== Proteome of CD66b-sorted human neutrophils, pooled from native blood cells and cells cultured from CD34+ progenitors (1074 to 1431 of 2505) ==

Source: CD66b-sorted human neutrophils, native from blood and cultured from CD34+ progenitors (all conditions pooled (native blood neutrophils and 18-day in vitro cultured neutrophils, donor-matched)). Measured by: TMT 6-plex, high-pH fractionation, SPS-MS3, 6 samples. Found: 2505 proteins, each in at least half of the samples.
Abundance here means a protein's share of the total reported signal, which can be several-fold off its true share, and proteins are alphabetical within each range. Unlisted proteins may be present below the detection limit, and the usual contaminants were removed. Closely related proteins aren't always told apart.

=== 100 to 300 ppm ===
A0A140VJR3 (Phosphoglycerate kinase); A0A140VJY7 (Testicular tissue protein Li 214); A0A384MR27 (Galectin); A0A384N6H6 (Epididymis secretory sperm binding protein); A0A384NKN4 (Epididymis secretory sperm binding protein); A0A384NYH9 (Alpha-mannosidase); A8K3X3 (cDNA FLJ77685); A8K4G2 (Tyrosine-protein kinase); A8K6Q8 (cDNA FLJ75881, highly similar to Homo sapiens transferrin receptor (p90, CD71) (TFRC), mRNA); A8K7A2 (cDNA FLJ78084, highly similar to Homo sapiens cell division cycle associated 8, mRNA); A8K7F6 (cDNA FLJ78244, highly similar to Homo sapiens eukaryotic translation initiation factor 4A, isoform 1 (EIF4A1), mRNA); A8K940 (cDNA FLJ77630, highly similar to Homo sapiens BPY2 interacting protein 1, mRNA); A8K964 (cDNA FLJ75071, highly similar to Homo sapiens pinin, desmosome associated protein (PNN), mRNA); A8KAH7 (cDNA FLJ75444, highly similar to Homo sapiens protein kinase, cAMP-dependent, regulatory, type II, alpha (PRKAR2A), mRNA); ABCE1 (ATP-binding cassette sub-family E member 1); ACAT1 (Acetyl-CoA acetyltransferase, mitochondrial); ACP3 (Prostatic acid phosphatase); ACTR1A (Alpha-centractin); ADA2 (Adenosine deaminase 2); ADAM8 (Disintegrin and metalloproteinase domain-containing protein 8); ADD1 (Alpha-adducin); ADGRE2 (Adhesion G protein-coupled receptor E2); AKAP9 (A-kinase anchor protein 9); AKR7A2 (Aflatoxin B1 aldehyde reductase member 2); ALDH4A1 (Multifunctional fusion protein); ANP32E (Acidic leucine-rich nuclear phosphoprotein 32 family member E); AOAH (Acyloxyacyl hydrolase); APOBR (Apolipoprotein B receptor); APOO (MICOS complex subunit MIC26).
APRT (Adenine phosphoribosyltransferase); ARFIP1 (Arfaptin-1); ARHG (ARHG protein); ARHGAP15 (Rho GTPase-activating protein 15); ARHGAP17 (ARHGAP17); ARID3A (AT-rich interactive domain-containing protein 3A); ARMC10 (Armadillo repeat-containing protein 10); ARSA (Arylsulfatase A, isoform CRA_a); ASDURF (ASNSD1 upstream open reading frame protein); ATF2 (Cyclic AMP-dependent transcription factor ATF-2); ATP5F1E (ATP synthase F(1) complex subunit epsilon, mitochondrial); ATP6V1F (V-type proton ATPase subunit F); ATP8 (ATP synthase protein 8); ATXN2 (Ataxin-2); B0FTY2 (NudC-like protein); B2R4C9 (cDNA, FLJ92044, highly similar to Homo sapiens death-associated protein (DAP), mRNA); B2R6J3 (Corrinoid adenosyltransferase); B2R6X2 (Beta-glucuronidase); B2R749 (cDNA, FLJ93285, highly similar to Homo sapiens cell division cycle associated 3 (CDCA3), mRNA); B2R791 (cDNA, FLJ93335, highly similar to Homo sapiens PRP3 pre-mRNA processing factor 3 homolog (yeast) (PRPF3), mRNA); B2R7C2 (cDNA, FLJ93375, highly similar to Homo sapiens ZW10, kinetochore associated, homolog (Drosophila) (ZW10), mRNA); B2R802 (cDNA, FLJ93681, highly similar to Homo sapiens small nuclear ribonucleoprotein polypeptide A (SNRPA), mRNA); B2R8K8 (cDNA, FLJ93949, highly similar to Homo sapiens NIMA (never in mitosis gene a)-related kinase 7 (NEK7), mRNA); B2R960 (cDNA, FLJ94230, highly similar to Homo sapiens thioredoxin-like 1 (TXNL1), mRNA); B2R9D9 (Protein KTI12 homolog); B2R9T9 (cDNA, FLJ94551); B2RBX8 (cDNA, FLJ95758, highly similar to Homo sapiens GCIP-interacting protein p29 (P29), mRNA); B3KML1 (cDNA FLJ11308 fis, clone PLACE1010074, highly similar to Sorting nexin-2); B3KP83 (cDNA FLJ31382 fis, clone NHNPC2000187, highly similar to Docking protein 1 (Downstream of tyrosine kinase 1)).
B3KP90 (cDNA FLJ31447 fis, clone NT2NE2000913, highly similar to Protein phosphatase 2C isoform beta); B3KQW3 (Glucosylceramidase); B3KRW4 (cDNA FLJ34980 fis, clone OCBBF2000522, highly similar to Rab GTPase-binding effector protein 2); B3KUH0 (cDNA FLJ39883 fis, clone SPLEN2016268, highly similar to Protein CHMP7); B4DEA8 (cDNA FLJ56425, highly similar to Very-long-chain specific acyl-CoAdehydrogenase, mitochondrial); B4DJV9 (cDNA FLJ60607, highly similar to Acyl-protein thioesterase 1); B4DPD5 (Ubiquitin thioesterase); B4DVA7 (Beta-hexosaminidase); B4DZR0 (cDNA FLJ55529, highly similar to Heat shock 70 kDa protein 4L); B7Z6G2 (cDNA FLJ56152, highly similar to Rho guanine nucleotide exchange factor 7); BAG1 (BAG family molecular chaperone regulator 1); BAG4 (BAG family molecular chaperone regulator 4); BAG5 (BCL2-associated athanogene 5); BLOC1S4 (Biogenesis of lysosome-related organelles complex 1 subunit 4); BLVRB (Flavin reductase (NADPH)); BOLA2B (BolA-like protein 2); BOLA3 (BolA-like protein 3); BORCS6 (BLOC-1-related complex subunit 6); BZW2 (Basic leucine zipper and W2 domains 2, isoform CRA_a); C10orf70 (Chromosome 10 open reading frame 70, isoform CRA_b); C14orf2 (Chromosome 14 open reading frame 2, isoform CRA_c); C15orf40 (UPF0235 protein C15orf40); C18orf32 (UPF0729 protein C18orf32); C19orf25 (UPF0449 protein C19orf25); C1orf52 (UPF0690 protein C1orf52); CAPRIN1 (Caprin-1); CCDC12 (Coiled-coil domain containing 12, isoform CRA_a); CCNA2 (Cyclin-A2); CCNK (Cyclin-K).
CD2BP2 (CD2 antigen (Cytoplasmic tail) binding protein 2, isoform CRA_a); CDC26 (Anaphase-promoting complex subunit CDC26); CDK5RAP3 (CDK5 regulatory subunit-associated protein 3); CEACAM3 (Cell adhesion molecule CEACAM3); CEACAM6 (Cell adhesion molecule CEACAM6); CEBPA (CCAAT/enhancer-binding protein alpha); CEP43 (Centrosomal protein 43); CEP55 (Centrosomal protein of 55 kDa); CFL1 (Cofilin-1); CGGBP1 (CGG triplet repeat-binding protein 1); CHCHD8 (Coiled-coil-helix-coiled-coil-helix domain containing 8, isoform CRA_a); CHMP6 (Charged multivesicular body protein 6); CIAPIN1 (Anamorsin); CISD2 (CDGSH iron-sulfur domain-containing protein 2); CNPY4 (Protein canopy homolog 4); COA3 (Cytochrome c oxidase assembly factor 3 homolog, mitochondrial); COA6 (Cytochrome c oxidase assembly factor 6 homolog); COL14A1 (Collagen alpha-1(XIV) chain); COPS3 (COP9 signalosome complex subunit 3); COPS5 (COP9 constitutive photomorphogenic homolog subunit 5 (Arabidopsis), isoform CRA_a); COPS7B (COP9 constitutive photomorphogenic homolog subunit 7B (Arabidopsis), isoform CRA_b); COX4NB (COX4 neighbor, isoform CRA_a); CRELD2 (Protein disulfide isomerase CRELD2); CRYBG1 (Beta/gamma crystallin domain-containing protein 1); CTSL1 (Cathepsin L1); CWC15 (Spliceosome-associated protein CWC15 homolog); CYB5A (Cytochrome b5); CYLN2 (Cytoplasmic linker 2, isoform CRA_b); DACH1 (Dachshund homolog 1).
DCXR (Dicarbonyl/L-xylulose reductase, isoform CRA_b); DEFA3 (Neutrophil defensin 3); DKFZp667H197 (RNA-binding protein 12); DLGAP4 (Disks large-associated protein 4); DNAJC5 (DnaJ homolog subfamily C member 5); DPY30 (Protein dpy-30 homolog); DRAP1 (Dr1-associated corepressor); DTNBP1 (Dystrobrevin binding protein 1 isoform 1); DUT (Deoxyuridine 5'-triphosphate nucleotidohydrolase, mitochondrial); DYNLL2 (Dynein light chain 2, cytoplasmic); EEF1G (Elongation factor 1-gamma); EIF2A (Eukaryotic translation initiation factor 2A); eIF3a (Eukaryotic translation initiation factor 3 subunit A); EIF3F (Eukaryotic translation initiation factor 3 subunit F); EIF3H (Eukaryotic translation initiation factor 3 subunit H); EIF4E (Eukaryotic translation initiation factor 4E); ENPP4 (Bis(5'-adenosyl)-triphosphatase ENPP4); ENTPD1 (Ectonucleoside triphosphate diphosphohydrolase 1); ERG (Transcriptional regulator ERG); ESS2 (Splicing factor ESS-2 homolog); ETFA (Electron-transfer-flavoprotein alpha polypeptide isoform 1); FCGR1A (High affinity immunoglobulin gamma Fc receptor I); FKBP7 (Peptidyl-prolyl cis-trans isomerase FKBP7); GAA (Glucosidase, alpha acid (Pompe disease, glycogen storage disease type II), isoform CRA_a); GADD45GIP1 (Large ribosomal subunit protein mL64); GAR1 (H/ACA ribonucleoprotein complex subunit 1); GOLIM4 (Golgi integral membrane protein 4); GORASP2 (Golgi reassembly-stacking protein 2); GPX1 (Glutathione peroxidase 1).
GTF2E2 (Transcription initiation factor IIE subunit beta); H2AC20 (Histone H2A type 2-C); HAUS1 (HAUS augmin-like complex subunit 1); hCG_2025883 (Ubiquinone biosynthesis protein); HCTP4 (HCTP4); HDAC2 (Histone deacetylase 2); HDDC3 (Guanosine-3',5'-bis(diphosphate) 3'-pyrophosphohydrolase MESH1); HEL-S-22 (Epididymis secretory protein Li 22); HIBADH (3-hydroxyisobutyrate dehydrogenase, mitochondrial); HIST1H2BM (Histone H2B); HLA-A (HLA class I histocompatibility antigen, A alpha chain); HM13 (Signal peptide peptidase); HMG20A (High mobility group protein 20A); HMGN3 (High mobility group nucleosome-binding domain-containing protein 3); HMOX1 (Heme oxygenase 1); HMOX2 (Heme oxygenase 2); HSD17B12 (Very-long-chain 3-oxoacyl-CoA reductase); HSPA8 (HSPA8 protein); IDH3B (Isocitrate dehydrogenase); IDI1 (Isopentenyl-diphosphate Delta-isomerase 1); IFI35 (Interferon-induced 35 kDa protein); IGF2R (Cation-independent mannose-6-phosphate receptor); INIP (SOSS complex subunit C); ITGA5 (Integrin, alpha 5 (Fibronectin receptor, alpha polypeptide), isoform CRA_b); KGD4 (Alpha-ketoglutarate dehydrogenase component 4); KIAA0513 (Uncharacterized protein KIAA0513); KRR1 (KRR1 small subunit processome component homolog); LARP4B (La-related protein 4B); LIN7A (Protein lin-7 homolog A).
LMAN2 (Epididymis secretory sperm binding protein); LPCAT2 (Lysophosphatidylcholine acyltransferase 2); LRCH4 (Leucine-rich repeat and calponin homology domain-containing protein 4); MAPK1 (Mitogen-activated protein kinase); MAX (Protein max); MBD3 (Methyl-CpG-binding domain protein 3); MBP (Myelin basic protein); MCUR1 (Mitochondrial calcium uniporter regulator 1); MED15 (Mediator of RNA polymerase II transcription subunit 15); MED28 (Mediator of RNA polymerase II transcription subunit 28); MED4 (Mediator of RNA polymerase II transcription subunit 4); MGMT (Methylated-DNA--protein-cysteine methyltransferase); MIEN1 (Migration and invasion enhancer 1); MOB3A (MOB kinase activator 3A); MRPL43 (MRPL43 protein); MRPL53 (Large ribosomal subunit protein mL53); MRPL9 (Large ribosomal subunit protein bL9m); MRPS23 (Small ribosomal subunit protein mS23); MRPS28 (Mitochondrial ribosomal protein S28 isoform 2); MRPS7 (28S ribosomal protein S7, mitochondrial); MRRF (Mitochondrial ribosome recycling factor, isoform CRA_a); MSRB3 (Methionine-R-sulfoxide reductase B3); MTA2 (Metastasis associated 1 family, member 2, isoform CRA_a); MTIF3 (Mitochondrial translational initiation factor 3, isoform CRA_a); MYBBP1A (Myb-binding protein 1A); MYDGF (Myeloid-derived growth factor); NAA50 (N-alpha-acetyltransferase 50); NANS (N-acetylneuraminate-9-phosphate synthase); NCF1B (Putative neutrophil cytosol factor 1B).
NDUFA10 (NADH dehydrogenase [ubiquinone] 1 alpha subcomplex subunit 10, mitochondrial); NDUFA2 (NADH dehydrogenase [ubiquinone] 1 alpha subcomplex subunit 2); NDUFAF2 (NADH dehydrogenase [ubiquinone] 1 alpha subcomplex assembly factor 2); NDUFB6 (NADH dehydrogenase [ubiquinone] 1 beta subcomplex subunit 6); NHP2 (H/ACA ribonucleoprotein complex subunit 2); NME1 (Nucleoside diphosphate kinase A); NOL7 (Nucleolar protein 7, 27kDa, isoform CRA_a); NUDT5 (ADP-sugar pyrophosphatase); NUP214 (Nucleoporin 214kDa, isoform CRA_b); PAFAH1B3 (Epididymis secretory sperm binding protein); PAIP1 (Polyadenylate-binding protein-interacting protein 1); PCBD2 (Pterin-4-alpha-carbinolamine dehydratase 2); PCM1 (Pericentriolar material 1, isoform CRA_a); PDLIM5 (PDZ and LIM domain 5, isoform CRA_c); PEX14 (Peroxisomal membrane protein PEX14); PGAM5 (Serine/threonine-protein phosphatase PGAM5, mitochondrial); PHGDH (D-3-phosphoglycerate dehydrogenase); PIK3AP1 (Phosphoinositide 3-kinase adapter protein 1); PIN1 (Peptidyl-prolyl cis-trans isomerase NIMA-interacting 1); PITPNA (PITPNA protein); PLAUR (Urokinase plasminogen activator surface receptor); PLD3 (Phospholipase D family, member 3, isoform CRA_b); PLEK (Pleckstrin); PMVK (PMVK protein); POLR2D (DNA-directed RNA polymerase II subunit RPB4); POLR2J1 (RPB11a protein); PPIH (Peptidyl-prolyl cis-trans isomerase H); PPP2R5D (Serine/threonine-protein phosphatase 2A 56 kDa regulatory subunit delta isoform); PROSC (Pyridoxal phosphate homeostasis protein).
PSM8 (Proteasome subunit beta); PSMD3 (26S proteasome non-ATPase regulatory subunit 3); PSTPIP1 (Proline-serine-threonine phosphatase interacting protein 1 isoform 1); PTGES3 (Prostaglandin E synthase 3 (Cytosolic), isoform CRA_c); PTRH2 (Peptidyl-tRNA hydrolase 2, mitochondrial); PTRHD1 (Putative peptidyl-tRNA hydrolase PTRHD1); PXN (Paxillin); PYCR2 (Pyrroline-5-carboxylate reductase); Q59EA2 (Coronin); Q59FR8 (Galectin); Q59HH3 (Trifunctional purine biosynthetic protein adenosine-3); Q71UA4 (Adenylosuccinate lyase); Q8NFH9 (MLL/SEPTIN6 fusion protein); Q9HBB3 (60S ribosomal protein L6); QARS1 (Glutaminyl-tRNA synthetase 1); RAB5C (RAB5C, member RAS oncogene family, isoform CRA_a); RABGEF1 (Rab5 GDP/GTP exchange factor); RANBP3 (Ran-binding protein 3); RETN (Resistin); RGS14 (Regulator of G-protein signalling 14, isoform CRA_a); RNASEH2A (Ribonuclease H2 subunit A); RNF13 (E3 ubiquitin-protein ligase RNF13); RNF149 (E3 ubiquitin-protein ligase RNF149); RPL27 (Large ribosomal subunit protein eL27); RPL35 (Ribosomal protein L35, isoform CRA_a); RPL36A (60S ribosomal protein L36a); RPN1 (Dolichyl-diphosphooligosaccharide--protein glycosyltransferase subunit 1); RPP38 (Ribonuclease P protein subunit p38); RPRD2 (Regulation of nuclear pre-mRNA domain-containing protein 2).
RRP15 (RRP15-like protein); RUVBL1 (RuvB-like helicase); S100A10 (S100 calcium binding protein A10 (Annexin II ligand, calpactin I, light polypeptide (P11)), isoform CRA_b); SAE1 (SUMO-1 activating enzyme subunit 1, isoform CRA_b); SAR1A (Small COPII coat GTPase SAR1A); SCPEP1 (Retinoid-inducible serine carboxypeptidase); SELENOH (Selenoprotein H); SF3B5 (Splicing factor 3B subunit 5); SH3GLB2 (Endophilin-B2); SLC25A5 (SLC25A5 protein); SLC44A1 (Choline transporter-like protein 1); SLC7A5 (Large neutral amino acids transporter small subunit 1); SLIRP (SRA stem-loop-interacting RNA-binding protein, mitochondrial); SLMAP (Sarcolemmal membrane-associated protein); SLX9 (Ribosome biogenesis protein SLX9 homolog); SMPDL3A (Cyclic GMP-AMP phosphodiesterase SMPDL3A); SNRPD3 (Small nuclear ribonucleoprotein Sm D3); SNU13 (Ribonucloprotein); SNX12 (Sorting nexin-12); SNX18 (Sorting nexin-18); SPECC1 (Cytospin-B); SRP68 (Signal recognition particle subunit SRP68); SSBP1 (Single-stranded DNA binding protein 1, isoform CRA_c); SSNA1 (Sjogren's syndrome nuclear autoantigen 1, isoform CRA_a); STK10 (Serine/threonine-protein kinase 10); STX12 (Syntaxin-12); STX18 (Syntaxin-18); SUCLG1 (Succinate--CoA ligase [ADP/GDP-forming] subunit alpha, mitochondrial); SUDS3 (Sin3 histone deacetylase corepressor complex component SDS3).
SUGT1 (Protein SGT1 homolog); SUMO2 (Small ubiquitin-related modifier 2); TAF9B (Transcription initiation factor TFIID subunit 9B); THOC7 (THO complex subunit 7); TK1 (Thymidine kinase); TMUB1 (Transmembrane and ubiquitin-like domain-containing protein 1); TOMM20 (Mitochondrial import receptor subunit TOM20 homolog); TRIM21 (E3 ubiquitin-protein ligase TRIM21); TRIM24 (Transcription intermediary factor 1-alpha); TRIOBP (TRIO and F-actin-binding protein); TSTD1 (Thiosulfate:glutathione sulfurtransferase); TUBB (Tubulin beta chain); TUFM (Elongation factor Tu); UBA1 (Ubiquitin-like modifier-activating enzyme 1); UBAP1 (Ubiquitin-associated protein 1); UBE2M (NEDD8-conjugating enzyme Ubc12); UBL5 (Testicular tissue protein Li 217); UBQLN2 (Ubiquilin-2); UCC1 (Ependymin related protein 1 (Zebrafish), isoform CRA_b); UQCRC2 (Cytochrome b-c1 complex subunit 2, mitochondrial); UQCRFS1P1 (Putative cytochrome b-c1 complex subunit Rieske-like protein 1); UQCRQ (Cytochrome b-c1 complex subunit 8); USE1 (Vesicle transport protein USE1); VDAC3 (Non-selective voltage-gated ion channel VDAC3); VTA1 (Vacuolar protein sorting-associated protein VTA1 homolog); W8QEY1 (Lactoferrin); WARS (Epididymis secretory sperm binding protein); YBX3 (Y-box-binding protein 3); YJU2 (Splicing factor YJU2).
YLPM1 (YLP motif-containing protein 1); ZFP91 (E3 ubiquitin-protein ligase ZFP91).

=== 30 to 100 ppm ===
ADSS (Adenylosuccinate synthetase isozyme 2); B2RCM6 (non-specific serine/threonine protein kinase); B2RD79 (Ubiquitin carboxyl-terminal hydrolase); B3KUJ0 (cDNA FLJ39996 fis, clone STOMA2002166, highly similar to Splicing factor 3B subunit 4); BROX (BRO1 domain-containing protein BROX); CEBPD (CCAAT/enhancer-binding protein delta); CEP63 (Centrosomal protein of 63 kDa); DCTPP1 (dCTP pyrophosphatase 1); DHFR (Dihydrofolate reductase, isoform CRA_a); DKFZp686L20222 (Uncharacterized protein DKFZp686L20222); DLD (Dihydrolipoyl dehydrogenase); DNAJB11 (DnaJ homolog subfamily B member 11); DST (Dystonin); FCN1 (Ficolin-1); GPSM3 (G-protein-signaling modulator 3); H2BC26 (Histone H2B type 3-B); HINT2 (Adenosine 5'-monophosphoramidase HINT2); HSDL2 (Hydroxysteroid dehydrogenase-like protein 2); IRGQ (Immunity-related GTPase family Q protein).
MAVS (Mitochondrial antiviral-signaling protein); MRPS9 (Small ribosomal subunit protein uS9m); NDUFA4 (Cytochrome c oxidase subunit NDUFA4); NHSL2 (NHS-like protein 2); NIPSNAP3A (Protein NipSnap homolog 3A); NOSIP (Nitric oxide synthase-interacting protein); NUP153 (Nucleoporin 153kDa, isoform CRA_a); PLP2 (Proteolipid protein 2); PPP4R2 (Serine/threonine-protein phosphatase 4 regulatory subunit 2); Q6ZUY8 (Lipase); RPRD1A (Regulation of nuclear pre-mRNA domain-containing protein 1A); RPS29 (Small ribosomal subunit protein uS14); RUFY1 (RUN and FYVE domain-containing protein 1); SPAST (Spastin); SRSF1 (Serine/arginine-rich-splicing factor 1); TIMM8A (Mitochondrial import inner membrane translocase subunit Tim8 A); TIMM9 (Translocase of inner mitochondrial membrane 9 homolog (Yeast), isoform CRA_a); TNFAIP2 (Tumor necrosis factor alpha-induced protein 2).